**LOC107913416 (Elongation factor 1-delta), Gossypium hirsutum [A0A1U8KA11]**

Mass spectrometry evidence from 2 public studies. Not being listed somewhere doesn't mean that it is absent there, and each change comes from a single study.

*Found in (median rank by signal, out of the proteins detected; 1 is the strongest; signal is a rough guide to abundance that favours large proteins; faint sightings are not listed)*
- pollen  #460 of 810 (1 study)
- pollen, tetrad stage  #1200 of 4400 (1 study)
- pollen, binucleate microspore stage  #1300 of 4500 (1 study)
- pollen, uninucleate microspore stage  #1400 of 4400 (1 study)
- mature pollen  #1400 of 4400 (1 study)
- leaf  #1700 of 3000 (1 study)